## Asparagylvaline

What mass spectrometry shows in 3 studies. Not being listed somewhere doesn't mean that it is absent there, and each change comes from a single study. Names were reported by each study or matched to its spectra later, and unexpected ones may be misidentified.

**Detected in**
blood serum (Homo sapiens)	1 study
red blood cells (Homo sapiens)	1 study
fruit (Phoenix dactylifera)	1 study